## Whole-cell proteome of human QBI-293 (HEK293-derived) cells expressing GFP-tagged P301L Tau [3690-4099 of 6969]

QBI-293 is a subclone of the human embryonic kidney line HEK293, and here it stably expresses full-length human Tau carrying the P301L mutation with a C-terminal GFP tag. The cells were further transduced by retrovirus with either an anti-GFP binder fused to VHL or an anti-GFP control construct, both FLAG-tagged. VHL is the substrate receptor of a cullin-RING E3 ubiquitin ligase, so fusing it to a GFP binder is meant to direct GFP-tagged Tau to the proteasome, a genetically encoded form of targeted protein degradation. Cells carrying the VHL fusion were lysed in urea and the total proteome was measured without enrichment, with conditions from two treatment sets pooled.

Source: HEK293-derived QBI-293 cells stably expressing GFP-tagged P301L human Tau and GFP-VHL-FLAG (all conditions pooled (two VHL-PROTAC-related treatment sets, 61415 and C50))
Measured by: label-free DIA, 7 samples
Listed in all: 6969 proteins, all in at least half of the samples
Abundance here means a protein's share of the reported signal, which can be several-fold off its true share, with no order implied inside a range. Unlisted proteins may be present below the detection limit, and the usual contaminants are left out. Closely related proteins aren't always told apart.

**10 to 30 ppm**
ABCB10 ATP-binding cassette sub-family B member 10, mitochondrial
ACAD11 Acyl-CoA dehydrogenase family member 11
ACSS1 Acetyl-coenzyme A synthetase 2-like, mitochondrial
ACTMAP Actin maturation protease
ACTR6 Actin-related protein 6
AGAP3 Arf-GAP with GTPase, ANK repeat and PH domain-containing protein 3
AGO1 Protein argonaute-1
AHCYL2 Adenosylhomocysteinase 3
AKAP17A A-kinase anchor protein 17A
ALDH4A1 Delta-1-pyrroline-5-carboxylate dehydrogenase, mitochondrial
ALG1 Chitobiosyldiphosphodolichol beta-mannosyltransferase
AMBRA1 Activating molecule in BECN1-regulated autophagy protein 1
ANAPC10 Anaphase-promoting complex subunit 10
ANK3 Ankyrin-3
ANKLE2 Ankyrin repeat and LEM domain-containing protein 2
ANKRD50 Ankyrin repeat domain-containing protein 50
ANKRD52 Serine/threonine-protein phosphatase 6 regulatory ankyrin repeat subunit C
AP1S1 AP-1 complex subunit sigma-1A
AP3M2 AP-3 complex subunit mu-2
APBB1 Amyloid beta precursor protein binding family B member 1
APOBEC3C DNA dC->dU-editing enzyme APOBEC-3C
APPL2 DCC-interacting protein 13-beta
ARFGAP1 ADP-ribosylation factor GTPase-activating protein 1
ARGLU1 Arginine and glutamate-rich protein 1
ARHGEF12 Rho guanine nucleotide exchange factor 12
ARID2 AT-rich interactive domain-containing protein 2
ARL14EP ARL14 effector protein
ARL2BP ADP-ribosylation factor-like protein 2-binding protein
ARMT1 Damage-control phosphatase ARMT1
ARRDC1 Arrestin domain-containing protein 1
ASMTL Probable bifunctional dTTP/UTP pyrophosphatase/methyltransferase protein
ATL3 Atlastin-3
ATP13A1 Endoplasmic reticulum transmembrane helix translocase
ATP9A Probable phospholipid-transporting ATPase IIA
AURKA Aurora kinase A
AVL9 Late secretory pathway protein AVL9 homolog
BAD Bcl2-associated agonist of cell death
BAK1 Bcl-2 homologous antagonist/killer
BAZ2A Bromodomain adjacent to zinc finger domain protein 2A
BCAS3 BCAS3 microtubule associated cell migration factor
BCKDK Branched-chain alpha-ketoacid dehydrogenase kinase
BCL2L1 Bcl-2-like protein 1
BCS1L Mitochondrial chaperone BCS1
BLOC1S1 Biogenesis of lysosome-related organelles complex 1 subunit 1
BNIP1 Vesicle transport protein SEC20
BPGM Bisphosphoglycerate mutase
BRCC3 Lys-63-specific deubiquitinase BRCC36
BRD7 Bromodomain-containing protein 7
C5orf24 UPF0461 protein C5orf24
C8orf82 UPF0598 protein C8orf82
CACNA2D1 Voltage-dependent calcium channel subunit alpha-2/delta-1
CADM4 Cell adhesion molecule 4
CAPG Macrophage-capping protein
CCDC167 Coiled-coil domain-containing protein 167
CCDC88A Girdin
CCNT1 Cyclin-T1
CD109 CD109 antigen
CD320 CD320 antigen
CDCA8 Borealin
CDK12 Cyclin-dependent kinase 12
CDK16 Cyclin-dependent kinase 16
CDK5RAP3 CDK5 regulatory subunit-associated protein 3
CDKN2AIP CDKN2A-interacting protein
CDKN2AIPNL CDKN2AIP N-terminal-like protein
CENPB Major centromere autoantigen B
CENPF Centromere protein F
CEP41 Centrosomal protein of 41 kDa
CEP83 Centrosomal protein of 83 kDa
CERS1 Ceramide synthase 1
CERS6 Ceramide synthase 6
CHCHD6 MICOS complex subunit MIC25
CHMP6 Charged multivesicular body protein 6
CHMP7 Charged multivesicular body protein 7
CHP1 Calcineurin B homologous protein 1
CHUK Inhibitor of nuclear factor kappa-B kinase subunit alpha
CLCN7 H(+)/Cl(-) exchange transporter 7
CLIP1 CAP-Gly domain-containing linker protein 1
CNOT10 CCR4-NOT transcription complex subunit 10
COG7 Conserved oligomeric Golgi complex subunit 7
COG8 Conserved oligomeric Golgi complex subunit 8
COQ3 Ubiquinone biosynthesis O-methyltransferase, mitochondrial
COQ7 NADPH-dependent 3-demethoxyubiquinone 3-hydroxylase, mitochondrial
COX7A2L Cytochrome c oxidase subunit 7A2-like, mitochondrial
CPSF4 Cleavage and polyadenylation specificity factor subunit 4
CSNK1G2/CSNK1G1/CSNK1G3 Casein kinase I isoform gamma-2
CTDP1 RNA polymerase II subunit A C-terminal domain phosphatase
CTH Cystathionine gamma-lyase
CTSA Lysosomal protective protein
CUL4A Cullin-4A
CUX1 Homeobox protein cut-like 1
CXADR Coxsackievirus and adenovirus receptor
CXorf38 Uncharacterized protein CXorf38
DAD1 Dolichyl-diphosphooligosaccharide--protein glycosyltransferase subunit DAD1
DCAF8 DDB1- and CUL4-associated factor 8
DDHD2 Triacylglycerol hydrolase DDHD2
DDX51 ATP-dependent RNA helicase DDX51
DENND10P1/DENND10 Putative DENN domain-containing protein 10 B
DHRS11 Dehydrogenase/reductase SDR family member 11
DHX33 ATP-dependent RNA helicase DHX33
DIRAS1 GTP-binding protein Di-Ras1
DMAP1 DNA methyltransferase 1-associated protein 1
DNLZ DNL-type zinc finger protein
DUS2 tRNA-dihydrouridine(20) synthase [NAD(P)+]-like
DVL2 Segment polarity protein dishevelled homolog DVL-2
E2F3 Transcription factor E2F3
ECD Protein ecdysoneless homolog
ECSIT Evolutionarily conserved signaling intermediate in Toll pathway, mitochondrial
EHMT2 Histone-lysine N-methyltransferase EHMT2
EIF4ENIF1 Eukaryotic translation initiation factor 4E transporter
EMC8 ER membrane protein complex subunit 8
EP400 E1A-binding protein p400
EPM2AIP1 EPM2A-interacting protein 1
EPS8L2 Epidermal growth factor receptor kinase substrate 8-like protein 2
ERAP1 Endoplasmic reticulum aminopeptidase 1
ERBIN Erbin
ERCC1 DNA excision repair protein ERCC-1
ERCC2 General transcription and DNA repair factor IIH helicase subunit XPD
ERCC6 DNA excision repair protein ERCC-6
ERI3 ERI1 exoribonuclease 3
EYA3 Protein phosphatase EYA3
EZH2 Histone-lysine N-methyltransferase EZH2
FAM120B Constitutive coactivator of peroxisome proliferator-activated receptor gamma
FAM20B Glycosaminoglycan xylosylkinase
FAM8A1 Protein FAM8A1
FAR2 Fatty acyl-CoA reductase 2
FASTKD5 FAST kinase domain-containing protein 5, mitochondrial
FBXO5 F-box only protein 5
FHL3 Four and a half LIM domains protein 3
FLAD1 FAD synthase
FLYWCH2 FLYWCH family member 2
FNBP4 Formin-binding protein 4
FRYL Protein furry homolog-like
GALNT7 N-acetylgalactosaminyltransferase 7
GDPD1 Lysophospholipase D GDPD1
GFM2 Ribosome-releasing factor 2, mitochondrial
GLA Alpha-galactosidase A
GLE1 mRNA export factor GLE1
GNB1L Guanine nucleotide-binding protein subunit beta-like protein 1
GOLM2 Protein GOLM2
GPALPP1 GPALPP motifs-containing protein 1
GRB2 Growth factor receptor-bound protein 2
GRK6 G protein-coupled receptor kinase 6
GTPBP8 GTP-binding protein 8
H6PD GDH/6PGL endoplasmic bifunctional protein
HARS2 Histidine--tRNA ligase, mitochondrial
HDAC6 Protein deacetylase HDAC6
HDAC7 Histone deacetylase 7
HEATR5A HEAT repeat-containing protein 5A
HECA Headcase protein homolog
HERC2 E3 ubiquitin-protein ligase HERC2
HIP1 Huntingtin-interacting protein 1
HMGN5 High mobility group nucleosome-binding domain-containing protein 5
HPCAL1 Hippocalcin-like protein 1
HSD17B11 Estradiol 17-beta-dehydrogenase 11
IGSF3 Immunoglobulin superfamily member 3
INCENP Inner centromere protein
INTS2 Integrator complex subunit 2
INTS3 Integrator complex subunit 3
IQSEC1 IQ motif and SEC7 domain-containing protein 1
IRF3 Interferon regulatory factor 3
ISY1 Pre-mRNA-splicing factor ISY1 homolog
ITGA1 Integrin alpha-1
ITGA6 Integrin alpha-6
KANK2 KN motif and ankyrin repeat domain-containing protein 2
KAT7 Histone acetyltransferase KAT7
KATNA1 Katanin p60 ATPase-containing subunit A1
KDSR 3-ketodihydrosphingosine reductase
KLHL15 Kelch-like protein 15
KMT2D Histone-lysine N-methyltransferase 2D
KNTC1 Kinetochore-associated protein 1
KPNA5/KPNA6 Importin subunit alpha-6
L2HGDH L-2-hydroxyglutarate dehydrogenase, mitochondrial
LEO1 RNA polymerase-associated protein LEO1
LONRF2 LON peptidase N-terminal domain and RING finger protein 2
LPGAT1 Acyl-CoA:lysophosphatidylglycerol acyltransferase 1
LRRC1 Leucine-rich repeat-containing protein 1
LRRFIP1 Leucine-rich repeat flightless-interacting protein 1
LSR Lipolysis-stimulated lipoprotein receptor
LYPLAL1 Lysophospholipase-like protein 1
LZTFL1 Leucine zipper transcription factor-like protein 1
MAD2L2 Mitotic spindle assembly checkpoint protein MAD2B
MAP2K4 Dual specificity mitogen-activated protein kinase kinase 4
MAP3K7 Mitogen-activated protein kinase kinase kinase 7
MAP4K4 Mitogen-activated protein kinase kinase kinase kinase 4
MAP4K5 Mitogen-activated protein kinase kinase kinase kinase 5
MAP7 Ensconsin
MAPK12 Mitogen-activated protein kinase 12
MAPKAPK2 MAP kinase-activated protein kinase 2
MED14 Mediator of RNA polymerase II transcription subunit 14
MED23 Mediator of RNA polymerase II transcription subunit 23
MED24 Mediator of RNA polymerase II transcription subunit 24
MED4 Mediator of RNA polymerase II transcription subunit 4
METTL3 N(6)-adenosine-methyltransferase catalytic subunit METTL3
MFN1 Mitofusin-1
MIA3 Transport and Golgi organization protein 1 homolog
MINDY3 Ubiquitin carboxyl-terminal hydrolase MINDY-3
MITD1 MIT domain-containing protein 1
MMTAG2 Multiple myeloma tumor-associated protein 2
MRPL34 Large ribosomal subunit protein bL34m
MRPL50 Large ribosomal subunit protein mL50
MRPS30 Large ribosomal subunit protein mL65
MSI2 RNA-binding protein Musashi homolog 2
MTCL2 Microtubule cross-linking factor 2
MYO18A Unconventional myosin-XVIIIa
MYO5A Unconventional myosin-Va
NAA30 N-alpha-acetyltransferase 30
NABP2 SOSS complex subunit B1
NDUFA12 NADH dehydrogenase [ubiquinone] 1 alpha subcomplex subunit 12
NDUFAF7 Protein arginine methyltransferase NDUFAF7, mitochondrial
NECTIN3 Nectin-3
NEDD1 Protein NEDD1
NEK7 Serine/threonine-protein kinase Nek7
NES Nestin
NF1 Neurofibromin
NFKBIA NF-kappa-B inhibitor alpha
NR2F6 Nuclear receptor subfamily 2 group F member 6
NRBF2 Nuclear receptor-binding factor 2
NSMCE2 E3 SUMO-protein ligase NSE2
NSMCE3 Non-structural maintenance of chromosomes element 3 homolog
NT5C2 Cytosolic purine 5'-nucleotidase
NT5C3A Cytosolic 5'-nucleotidase 3A
NTHL1 Endonuclease III-like protein 1
NUBPL Iron-sulfur cluster transfer protein NUBPL
NUCB1 Nucleobindin-1
NUDT16L1 Tudor-interacting repair regulator protein
NUDT4 Diphosphoinositol polyphosphate phosphohydrolase 2
NUDT8 Mitochondrial coenzyme A diphosphatase NUDT8
OCRL Inositol polyphosphate 5-phosphatase OCRL
OGDHL 2-oxoglutarate dehydrogenase-like, mitochondrial
OGFOD3 2-oxoglutarate and iron-dependent oxygenase domain-containing protein 3
ORC3 Origin recognition complex subunit 3
OTUD4 OTU domain-containing protein 4
OVCA2 Esterase OVCA2
P3H3 Prolyl 3-hydroxylase 3
PANK2 Pantothenate kinase 2, mitochondrial
PANK3 Pantothenate kinase 3
PAXBP1 PAX3- and PAX7-binding protein 1
PCF11 Pre-mRNA cleavage complex 2 protein Pcf11
PCLAF PCNA-associated factor
PDLIM2 PDZ and LIM domain protein 2
PDLIM3 PDZ and LIM domain protein 3
PDPK1 3-phosphoinositide-dependent protein kinase 1
PEX14 Peroxisomal membrane protein PEX14
PHC2 Polyhomeotic-like protein 2
PHKG2 Phosphorylase b kinase gamma catalytic chain, liver/testis isoform
PHRF1 PHD and RING finger domain-containing protein 1
PI4KB Phosphatidylinositol 4-kinase beta
PIAS1 E3 SUMO-protein ligase PIAS1
PIGU GPI-anchor transamidase component PIGU
PIP5K1A Phosphatidylinositol 4-phosphate 5-kinase type-1 alpha
PLGRKT Plasminogen receptor (KT)
PML Protein PML
POLE2 DNA polymerase epsilon subunit 2
POMGNT2 Protein O-linked-mannose beta-1,4-N-acetylglucosaminyltransferase 2
POMK Protein O-mannose kinase
POMP Proteasome maturation protein
PPFIBP1 Liprin-beta-1
PPIL2 RING-type E3 ubiquitin-protein ligase PPIL2
PPP6R2 Serine/threonine-protein phosphatase 6 regulatory subunit 2
PPT2 Lysosomal thioesterase PPT2
PRKACG cAMP-dependent protein kinase catalytic subunit gamma
PRPF39 Pre-mRNA-processing factor 39
PRR36 Proline-rich protein 36
PSRC1 Proline/serine-rich coiled-coil protein 1
PTER N-acetyltaurine hydrolase
PTGR2 Prostaglandin reductase 2
PTRHD1 Putative peptidyl-tRNA hydrolase PTRHD1
PTS 6-pyruvoyl tetrahydrobiopterin synthase
PUM2 Pumilio homolog 2
QRSL1 Glutamyl-tRNA(Gln) amidotransferase subunit A, mitochondrial
RAB11B Ras-related protein Rab-11B
RAB34 Ras-related protein Rab-34
RABAC1 Prenylated Rab acceptor protein 1
RAD18 E3 ubiquitin-protein ligase RAD18
RAF1 RAF proto-oncogene serine/threonine-protein kinase
RALB Ras-related protein Ral-B
RANBP10 Ran-binding protein 10
RANBP6 Ran-binding protein 6
RAP2B Ras-related protein Rap-2b
RASA1 Ras GTPase-activating protein 1
RAVER2 Ribonucleoprotein PTB-binding 2
RB1CC1 RB1-inducible coiled-coil protein 1
RBM33 RNA-binding protein 33
RBMS2 RNA-binding motif, single-stranded-interacting protein 2
RCCD1 RCC1 domain-containing protein 1
RFK Riboflavin kinase
RILPL1 RILP-like protein 1
RIOX2 Ribosomal oxygenase 2
RIPOR1 Rho family-interacting cell polarization regulator 1
RLIG1 RNA ligase 1
RNF14 E3 ubiquitin-protein ligase RNF14
RNF213 E3 ubiquitin-protein ligase RNF213
RNGTT mRNA-capping enzyme
RP2 Protein XRP2
RPAP2 Putative RNA polymerase II subunit B1 CTD phosphatase RPAP2
RPP21 Ribonuclease P protein subunit p21
RPRD2 Regulation of nuclear pre-mRNA domain-containing protein 2
RPUSD3 Mitochondrial mRNA pseudouridine synthase RPUSD3
RRAGC Ras-related GTP-binding protein C
RRP36 Ribosomal RNA processing protein 36 homolog
RXRB Retinoic acid receptor RXR-beta
SAMD1 Sterile alpha motif domain-containing protein 1
SAMD4A Protein Smaug homolog 1
SAP30BP SAP30-binding protein
SCAF4/SCAF8 SR-related and CTD-associated factor 4
SCRN3 Secernin-3
SCYL2 SCY1-like protein 2
SDE2 Splicing regulator SDE2
SEC24D Protein transport protein Sec24D
SFSWAP Splicing factor, suppressor of white-apricot homolog
SH3BP4 SH3 domain-binding protein 4
SH3KBP1 SH3 domain-containing kinase-binding protein 1
SH3PXD2B SH3 and PX domain-containing protein 2B
SHOC2 Leucine-rich repeat protein SHOC-2
SIRT1 NAD-dependent protein deacetylase sirtuin-1
SLAIN1 SLAIN motif-containing protein 1
SLC12A7 Solute carrier family 12 member 7
SLC12A9 Solute carrier family 12 member 9
SLC27A4 Long-chain fatty acid transport protein 4
SLC30A7 Zinc transporter 7
SLC4A7 Sodium bicarbonate cotransporter 3
SMAP2 Stromal membrane-associated protein 2
SMARCA1 SWI/SNF-related matrix-associated actin-dependent regulator of chromatin subfamily A member 1
SMC5 Structural maintenance of chromosomes protein 5
SMG5 Nonsense-mediated mRNA decay factor SMG5
SMG9 Nonsense-mediated mRNA decay factor SMG9
SMIM20 Small integral membrane protein 20
SPAG5 Sperm-associated antigen 5
SPATS2L SPATS2-like protein
SPECC1L Cytospin-A
SPPL2A Signal peptide peptidase-like 2A
SPTY2D1 Protein SPT2 homolog
SQLE Squalene monooxygenase
SREK1 Splicing regulatory glutamine/lysine-rich protein 1
STAT5B Signal transducer and activator of transcription 5B
STEAP3 Metalloreductase STEAP3
STK38L Serine/threonine-protein kinase 38-like
STRIP1 Striatin-interacting protein 1
STRN4 Striatin-4
STX18 Syntaxin-18
SUGP1 SURP and G-patch domain-containing protein 1
SUSD5 Sushi domain-containing protein 5
SUZ12 Polycomb protein SUZ12
TAB1 TGF-beta-activated kinase 1 and MAP3K7-binding protein 1
TAF5 Transcription initiation factor TFIID subunit 5
TAF6L TAF6-like RNA polymerase II p300/CBP-associated factor-associated factor 65 kDa subunit 6L
TAPBP Tapasin
TARBP1 tRNA (guanosine(18)-2'-O)-methyltransferase TARBP1
TARBP2 RISC-loading complex subunit TARBP2
TBC1D9B TBC1 domain family member 9B
TBPL1 TATA box-binding protein-like 1
TDG G/T mismatch-specific thymine DNA glycosylase
TENT2 Poly(A) RNA polymerase GLD2
THAP11 THAP domain-containing protein 11
THTPA Thiamine-triphosphatase
THYN1 Thymocyte nuclear protein 1
TIMELESS Protein timeless homolog
TIMM10 Mitochondrial import inner membrane translocase subunit Tim10
TIMM29 Mitochondrial import inner membrane translocase subunit Tim29
TLE1 Transducin-like enhancer protein 1
TMEM165 Putative divalent cation/proton antiporter TMEM165
TMEM209 Transmembrane protein 209
TMEM41B Transmembrane protein 41B
TMX4 Thioredoxin-related transmembrane protein 4
TOM1 Target of Myb1 membrane trafficking protein
TPM2 Tropomyosin beta chain
TRAF6 TNF receptor-associated factor 6
TRAPPC12 Trafficking protein particle complex subunit 12
TRIM11 E3 ubiquitin-protein ligase TRIM11
TRIM21 E3 ubiquitin-protein ligase TRIM21
TRPT1 tRNA 2'-phosphotransferase 1
TSPAN13 Tetraspanin-13
TSPYL1 Testis-specific Y-encoded-like protein 1
TSR2 Pre-rRNA-processing protein TSR2 homolog
TTC19 Tetratricopeptide repeat protein 19, mitochondrial
TTC38 Tetratricopeptide repeat protein 38
TTF2 Transcription termination factor 2
TTI1 TELO2-interacting protein 1 homolog
TXLNG Gamma-taxilin
UBE3C Ubiquitin-protein ligase E3C
UBE4A Ubiquitin conjugation factor E4 A
UBP1 Upstream-binding protein 1
UBXN6 UBX domain-containing protein 6
UPP1 Uridine phosphorylase 1
URB1 Nucleolar pre-ribosomal-associated protein 1
URGCP Up-regulator of cell proliferation
USF1 Upstream stimulatory factor 1
UTP25 U3 small nucleolar RNA-associated protein 25 homolog
VAV2 Guanine nucleotide exchange factor VAV2
VPS11 Vacuolar protein sorting-associated protein 11 homolog
VPS18 Vacuolar protein sorting-associated protein 18 homolog
VPS33B Vacuolar protein sorting-associated protein 33B
VPS52 Vacuolar protein sorting-associated protein 52 homolog
VPS53 Vacuolar protein sorting-associated protein 53 homolog
VPS72 Vacuolar protein sorting-associated protein 72 homolog
WASHC2A/WASHC2C WASH complex subunit 2A
WDR48 WD repeat-containing protein 48
WDTC1 WD and tetratricopeptide repeats protein 1
WRAP53 Telomerase Cajal body protein 1
XPO6 Exportin-6
XRCC4 DNA repair protein XRCC4
YKT6 Synaptobrevin homolog YKT6
ZC3H7B Zinc finger CCCH domain-containing protein 7B
ZDHHC13 Palmitoyltransferase ZDHHC13
ZFY/ZFX Zinc finger Y-chromosomal protein
ZMYM3 Zinc finger MYM-type protein 3
ZMYND8 MYND-type zinc finger-containing chromatin reader ZMYND8
ZNF24 Zinc finger protein 24
ZNG1B/ZNG1A Zinc-regulated GTPase metalloprotein activator 1B
ZZEF1 Zinc finger ZZ-type and EF-hand domain-containing protein 1